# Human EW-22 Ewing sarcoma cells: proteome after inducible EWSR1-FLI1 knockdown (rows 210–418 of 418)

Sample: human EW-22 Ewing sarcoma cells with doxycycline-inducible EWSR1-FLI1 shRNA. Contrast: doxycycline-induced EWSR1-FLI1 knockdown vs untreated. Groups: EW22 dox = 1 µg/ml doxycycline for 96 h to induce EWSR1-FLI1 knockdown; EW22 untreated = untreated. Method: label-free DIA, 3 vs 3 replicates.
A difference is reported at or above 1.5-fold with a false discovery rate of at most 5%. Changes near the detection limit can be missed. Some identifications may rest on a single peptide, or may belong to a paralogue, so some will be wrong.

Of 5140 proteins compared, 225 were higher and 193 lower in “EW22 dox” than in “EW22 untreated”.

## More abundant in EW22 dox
DAPK3 (Death-associated protein kinase 3): 1.8x, 3/3 agree; SPARC (SPARC): 1.8x, 3/3 agree; FZD1 (Frizzled-1): 1.8x, 3/3 agree; MED24 (Mediator of RNA polymerase II transcription subunit 24): 1.8x, 3/3 agree; GKAP1 (G kinase-anchoring protein 1): 1.8x, 3/3 agree; ATP1B1 (Sodium/potassium-transporting ATPase subunit beta-1): 1.8x, 3/3 agree; PDIA5 (Protein disulfide-isomerase A5): 1.8x, 3/3 agree; RHOC (Rho-related GTP-binding protein RhoC): 1.8x, 3/3 agree; GLB1 (Beta-galactosidase): 1.8x, 3/3 agree; RYBP (RING1 and YY1-binding protein): 1.7x, 3/3 agree; CTSA (Lysosomal protective protein): 1.7x, 3/3 agree; ABAT (4-aminobutyrate aminotransferase, mitochondrial): 1.7x, 3/3 agree; TGFB2 (Transforming growth factor beta-2 proprotein): 1.7x, 3/3 agree; NCOR2 (Nuclear receptor corepressor 2): 1.7x, 3/3 agree; MAP2 (Microtubule-associated protein 2): 1.7x, 3/3 agree; SCN7A (Sodium channel protein type 7 subunit alpha): 1.7x, 3/3 agree; ZFYVE1 (Zinc finger FYVE domain-containing protein 1): 1.7x, 3/3 agree; GTSE1 (G2 and S phase-expressed protein 1): 1.7x, 3/3 agree; TIPARP (Protein mono-ADP-ribosyltransferase TIPARP): 1.7x, 3/3 agree.
PALLD (Palladin): 1.7x, 3/3 agree; TPM2 (Tropomyosin beta chain): 1.7x, 3/3 agree; SLC39A10 (Zinc transporter ZIP10): 1.7x, 3/3 agree; RAC2 (Ras-related C3 botulinum toxin substrate 2): 1.7x, 3/3 agree; SYT15 (Synaptotagmin-15): 1.7x, 3/3 agree; MCAM (Cell surface glycoprotein MUC18): 1.7x, 3/3 agree; ZNF618 (Zinc finger protein 618): 1.7x, 3/3 agree; TUBB8 (Tubulin beta-8 chain): 1.7x, 3/3 agree; PSAP (Prosaposin): 1.7x, 3/3 agree; ACADVL (Very long-chain specific acyl-CoA dehydrogenase, mitochondrial): 1.7x, 3/3 agree; ITGAV (Integrin alpha-V): 1.7x, 3/3 agree; PRNP (Major prion protein): 1.7x, 3/3 agree; PXDN (Peroxidasin homolog): 1.7x, 3/3 agree; RBM20 (RNA-binding protein 20): 1.7x, 3/3 agree; VIM (Vimentin): 1.7x, 3/3 agree; CNN3 (Calponin-3): 1.7x, 3/3 agree; ACP2 (Lysosomal acid phosphatase): 1.7x, 3/3 agree; COL1A1 (Collagen alpha-1(I) chain): 1.7x, 3/3 agree; DUOX1 (Dual oxidase 1): 1.6x, 3/3 agree.
MTMR10 (Myotubularin-related protein 10): 1.6x, 3/3 agree; LIMA1 (LIM domain and actin-binding protein 1): 1.6x, 3/3 agree; CRAT (Carnitine O-acetyltransferase): 1.6x, 3/3 agree; GBP2 (Guanylate-binding protein 2): 1.6x, 3/3 agree; RRBP1 (Ribosome-binding protein 1): 1.6x, 3/3 agree; MAN2A1 (Alpha-mannosidase 2): 1.6x, 3/3 agree; SEC23A (Protein transport protein Sec23A): 1.6x, 3/3 agree; RBMS1 (RNA-binding motif, single-stranded-interacting protein 1): 1.6x, 3/3 agree; RNASET2 (Ribonuclease T2): 1.6x, 3/3 agree; MFSD10 (Major facilitator superfamily domain-containing protein 10): 1.6x, 3/3 agree; SAP25 (Histone deacetylase complex subunit SAP25): 1.6x, 3/3 agree; HMGCL (Hydroxymethylglutaryl-CoA lyase, mitochondrial): 1.6x, 3/3 agree; DCLK1 (Serine/threonine-protein kinase DCLK1): 1.6x, 3/3 agree; ANKMY2 (Ankyrin repeat and MYND domain-containing protein 2): 1.6x, 3/3 agree; GBA1 (Lysosomal acid glucosylceramidase): 1.6x, 3/3 agree; GNS (N-acetylglucosamine-6-sulfatase): 1.6x, 3/3 agree; SHOC2 (Leucine-rich repeat protein SHOC-2): 1.6x, 3/3 agree; CALCOCO1 (Calcium-binding and coiled-coil domain-containing protein 1): 1.6x, 3/3 agree; PLOD1 (Procollagen-lysine,2-oxoglutarate 5-dioxygenase 1): 1.6x, 3/3 agree.
EPHX1 (Epoxide hydrolase 1): 1.6x, 3/3 agree; PYCR1 (Pyrroline-5-carboxylate reductase 1, mitochondrial): 1.6x, 3/3 agree; H1-0 (Histone H1.0): 1.6x, 3/3 agree; SUPT5H (Transcription elongation factor SPT5): 1.6x, 3/3 agree; APOE (Apolipoprotein E): 1.6x, 3/3 agree; L1CAM (Neural cell adhesion molecule L1): 1.6x, 3/3 agree; EFNB1 (Ephrin-B1): 1.6x, 3/3 agree; TMEM132A (Transmembrane protein 132A): 1.6x, 3/3 agree; LRRC41 (Leucine-rich repeat-containing protein 41): 1.6x, 3/3 agree; VCL (Vinculin): 1.6x, 3/3 agree; GALNS (N-acetylgalactosamine-6-sulfatase): 1.6x, 3/3 agree; IRF2BPL (Probable E3 ubiquitin-protein ligase IRF2BPL): 1.6x, 3/3 agree; HMGA2 (High mobility group protein HMGI-C): 1.6x, 3/3 agree; LIN7C (Protein lin-7 homolog C): 1.6x, 3/3 agree; ITM2C (Integral membrane protein 2C): 1.6x, 3/3 agree; ATP11A (Phospholipid-transporting ATPase IH): 1.6x, 3/3 agree; NCAM1 (Neural cell adhesion molecule 1): 1.6x, 3/3 agree; CD81 (CD81 antigen): 1.6x, 3/3 agree; FAM8A1 (Protein FAM8A1): 1.6x, 3/3 agree.
TMEM106B (Transmembrane protein 106B): 1.6x, 3/3 agree; WFS1 (Wolframin): 1.6x, 3/3 agree; STARD3NL (STARD3 N-terminal-like protein): 1.6x, 3/3 agree; CD99L2 (CD99 antigen-like protein 2): 1.6x, 3/3 agree; MFAP4 (Microfibril-associated glycoprotein 4): 1.6x, 3/3 agree; SUPT6H (Transcription elongation factor SPT6): 1.6x, 3/3 agree; PCBD1 (Pterin-4-alpha-carbinolamine dehydratase): 1.6x, 3/3 agree; CTSD (Cathepsin D): 1.6x, 3/3 agree; SERPINH1 (Serpin H1): 1.6x, 3/3 agree; CD59 (CD59 glycoprotein): 1.6x, 3/3 agree; TTC38 (Tetratricopeptide repeat protein 38): 1.6x, 3/3 agree; ATP2B1 (Plasma membrane calcium-transporting ATPase 1): 1.5x, 3/3 agree; LAMP1 (Lysosome-associated membrane glycoprotein 1): 1.5x, 3/3 agree; SEC24D (Protein transport protein Sec24D): 1.5x, 3/3 agree; ATP2B3 (Plasma membrane calcium-transporting ATPase 3): 1.5x, 3/3 agree; PLBD2 (Putative phospholipase B-like 2): 1.5x, 3/3 agree; TMEM131 (Transmembrane protein 131): 1.5x, 3/3 agree; CD151 (CD151 antigen): 1.5x, 3/3 agree; MXRA7 (Matrix-remodeling-associated protein 7): 1.5x, 3/3 agree.
HP1BP3 (Heterochromatin protein 1-binding protein 3): 1.5x, 3/3 agree; P4HB (Protein disulfide-isomerase): 1.5x, 3/3 agree; DMAC2L (ATP synthase subunit s, mitochondrial): 1.5x, 3/3 agree; LIMS1 (LIM and senescent cell antigen-like-containing domain protein 1): 1.5x, 3/3 agree; NCSTN (Nicastrin): 1.5x, 3/3 agree; MAD2L2 (Mitotic spindle assembly checkpoint protein MAD2B): 1.5x, 3/3 agree; MPEG1 (Macrophage-expressed gene 1 protein): 1.5x, 3/3 agree; TSPAN14 (Tetraspanin-14): 1.5x, 3/3 agree; MPRIP (Myosin phosphatase Rho-interacting protein): 1.5x, 3/3 agree; MMP14 (Matrix metalloproteinase-14): 1.5x, 3/3 agree; SUMF2 (Inactive C-alpha-formylglycine-generating enzyme 2): 1.5x, 3/3 agree; CENPK (Centromere protein K): 1.5x, 3/3 agree; TST (Thiosulfate sulfurtransferase): 1.5x, 3/3 agree; DES (Desmin): 1.5x, 3/3 agree; PTK7 (Inactive tyrosine-protein kinase 7): 1.5x, 3/3 agree; LGALS3BP (Galectin-3-binding protein): 1.5x, 3/3 agree; EPS15 (Epidermal growth factor receptor substrate 15): 1.5x, 3/3 agree; PIGS (GPI-anchor transamidase component PIGS): 1.5x, 3/3 agree; LAMP2 (Lysosome-associated membrane glycoprotein 2): 1.5x, 3/3 agree.
RCN1 (Reticulocalbin-1): 1.5x, 3/3 agree; PDIA3 (Protein disulfide-isomerase A3): 1.5x, 3/3 agree; ZNF532 (Zinc finger protein 532): 1.5x, 3/3 agree; ANXA5 (Annexin A5): 1.5x, 3/3 agree; ITGB5 (Integrin beta-5): 1.5x, 3/3 agree; FUCA1 (Tissue alpha-L-fucosidase): 1.5x, 3/3 agree.

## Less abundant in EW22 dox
CTPS1 (CTP synthase 1): 1.7x, 3/3 agree; IFITM3 (Interferon-induced transmembrane protein 3): 1.7x, 3/3 agree; ELMOD2 (ELMO domain-containing protein 2): 1.7x, 3/3 agree; RAD1 (Cell cycle checkpoint protein RAD1): 1.7x, 3/3 agree; ANKRD52 (Serine/threonine-protein phosphatase 6 regulatory ankyrin repeat subunit C): 1.7x, 3/3 agree; SIPA1L1 (Signal-induced proliferation-associated 1-like protein 1): 1.7x, 3/3 agree; RAPGEF6 (Rap guanine nucleotide exchange factor 6): 1.7x, 3/3 agree; PAICS (Bifunctional phosphoribosylaminoimidazole carboxylase/phosphoribosylaminoimidazole succinocarboxamide synthetase): 1.7x, 3/3 agree; PFKP (ATP-dependent 6-phosphofructokinase, platelet type): 1.7x, 3/3 agree; UBE2A (Ubiquitin-conjugating enzyme E2 A): 1.7x, 3/3 agree; ZNF593 (Zinc finger protein 593): 1.7x, 3/3 agree; PDCD2 (Programmed cell death protein 2): 1.7x, 3/3 agree; NCAPD2 (Condensin complex subunit 1): 1.7x, 3/3 agree; RBP1 (Retinol-binding protein 1): 1.7x, 3/3 agree; RNF114 (E3 ubiquitin-protein ligase RNF114): 1.7x, 3/3 agree; STAU2 (Double-stranded RNA-binding protein Staufen homolog 2): 1.7x, 3/3 agree; PA2G4 (Proliferation-associated protein 2G4): 1.7x, 3/3 agree; AVL9 (Late secretory pathway protein AVL9 homolog): 1.7x, 3/3 agree; CHD1 (Chromodomain-helicase-DNA-binding protein 1): 1.7x, 3/3 agree; BOLA2 (BolA-like protein 2): 1.7x, 3/3 agree; DMAC1 (Distal membrane-arm assembly complex protein 1): 1.6x, 3/3 agree; OGFOD1 (Prolyl 3-hydroxylase OGFOD1): 1.6x, 3/3 agree; RPA2 (Replication protein A 32 kDa subunit): 1.6x, 3/3 agree; YWHAH (14-3-3 protein eta): 1.6x, 3/3 agree; SAAL1 (Protein SAAL1): 1.6x, 3/3 agree; RACGAP1 (Rac GTPase-activating protein 1): 1.6x, 3/3 agree; PRPS1 (Ribose-phosphate pyrophosphokinase 1): 1.6x, 3/3 agree; RFC2 (Replication factor C subunit 2): 1.6x, 3/3 agree; TELO2 (Telomere length regulation protein TEL2 homolog): 1.6x, 3/3 agree.
UCK2 (Uridine-cytidine kinase 2): 1.6x, 3/3 agree; PSAT1 (Phosphoserine aminotransferase): 1.6x, 3/3 agree; TARBP2 (RISC-loading complex subunit TARBP2): 1.6x, 3/3 agree; LSR (Lipolysis-stimulated lipoprotein receptor): 1.6x, 3/3 agree; GPN1 (GPN-loop GTPase 1): 1.6x, 3/3 agree; TIMM17A (Mitochondrial import inner membrane translocase subunit Tim17-A): 1.6x, 3/3 agree; MAPT (Microtubule-associated protein tau): 1.6x, 3/3 agree; ATF2 (Cyclic AMP-dependent transcription factor ATF-2): 1.6x, 3/3 agree; NCAPD3 (Condensin-2 complex subunit D3): 1.6x, 3/3 agree; RWDD4 (RWD domain-containing protein 4): 1.6x, 3/3 agree; TBR1 (T-box brain protein 1): 1.6x, 3/3 agree; PRMT7 (Protein arginine N-methyltransferase 7): 1.6x, 3/3 agree; TOP3B (DNA topoisomerase 3-beta-1): 1.6x, 3/3 agree; RPAP1 (RNA polymerase II-associated protein 1): 1.6x, 3/3 agree; NAA10 (N-alpha-acetyltransferase 10): 1.6x, 3/3 agree; HPRT1 (Hypoxanthine-guanine phosphoribosyltransferase): 1.6x, 3/3 agree; EZH2 (Histone-lysine N-methyltransferase EZH2): 1.6x, 3/3 agree; GBP1 (Guanylate-binding protein 1): 1.6x, 3/3 agree; SRP68 (Signal recognition particle subunit SRP68): 1.6x, 3/3 agree; HAT1 (Histone acetyltransferase type B catalytic subunit): 1.6x, 3/3 agree; CIAO2A (Cytosolic iron-sulfur assembly component 2A): 1.6x, 3/3 agree; LTV1 (Protein LTV1 homolog): 1.6x, 3/3 agree; CHORDC1 (Cysteine and histidine-rich domain-containing protein 1): 1.6x, 3/3 agree; HSPBP1 (Hsp70-binding protein 1): 1.6x, 3/3 agree; PRKCB (Protein kinase C beta type): 1.6x, 3/3 agree; WDHD1 (WD repeat and HMG-box DNA-binding protein 1): 1.6x, 3/3 agree; TMEM33 (Transmembrane protein 33): 1.6x, 3/3 agree; RHEB (GTP-binding protein Rheb): 1.6x, 3/3 agree; DNAJC9 (DnaJ homolog subfamily C member 9): 1.6x, 3/3 agree.
CAD (Multifunctional protein CAD): 1.6x, 3/3 agree; SLC2A1 (Solute carrier family 2, facilitated glucose transporter member 1): 1.6x, 3/3 agree; RFC3 (Replication factor C subunit 3): 1.5x, 3/3 agree; DUSP23 (Dual specificity protein phosphatase 23): 1.5x, 3/3 agree; NAV1 (Neuron navigator 1): 1.5x, 3/3 agree; SUGT1 (Protein SGT1 homolog): 1.5x, 3/3 agree; RRP15 (RRP15-like protein): 1.5x, 3/3 agree; TTC39C (Tetratricopeptide repeat protein 39C): 1.5x, 3/3 agree; WRN (Bifunctional 3'-5' exonuclease/ATP-dependent helicase WRN): 1.5x, 3/3 agree; MTHFD1 (C-1-tetrahydrofolate synthase, cytoplasmic): 1.5x, 3/3 agree; PNPLA2 (Patatin-like phospholipase domain-containing protein 2): 1.5x, 3/3 agree; PDCL3 (Phosducin-like protein 3): 1.5x, 3/3 agree; HSPH1 (Heat shock protein 105 kDa): 1.5x, 3/3 agree; CDC123 (Translation initiation factor eIF2 assembly protein): 1.5x, 3/3 agree; BCAT1 (Branched-chain-amino-acid aminotransferase, cytosolic): 1.5x, 3/3 agree; CLUH (Clustered mitochondria protein homolog): 1.5x, 3/3 agree; UBE2E1 (Ubiquitin-conjugating enzyme E2 E1): 1.5x, 3/3 agree; RANBP9 (Ran-binding protein 9): 1.5x, 3/3 agree; CACYBP (Calcyclin-binding protein): 1.5x, 3/3 agree; IMPDH1 (Inosine-5'-monophosphate dehydrogenase 1): 1.5x, 3/3 agree; MTHFD2 (Bifunctional methylenetetrahydrofolate dehydrogenase/cyclohydrolase, mitochondrial): 1.5x, 3/3 agree; RNASEH2A (Ribonuclease H2 subunit A): 1.5x, 3/3 agree; SRPK1 (SRSF protein kinase 1): 1.5x, 3/3 agree; TXNDC9 (Thioredoxin domain-containing protein 9): 1.5x, 3/3 agree; PDS5B (Sister chromatid cohesion protein PDS5 homolog B): 1.5x, 3/3 agree; NLGN4X (Neuroligin-4, X-linked): 1.5x, 3/3 agree; ADD2 (Beta-adducin): 1.5x, 3/3 agree; MRI1 (Methylthioribose-1-phosphate isomerase): 1.5x, 3/3 agree; NT5DC1 (5'-nucleotidase domain-containing protein 1): 1.5x, 3/3 agree.
KLHL22 (Kelch-like protein 22): 1.5x, 3/3 agree; CFL2 (Cofilin-2): 1.5x, 3/3 agree.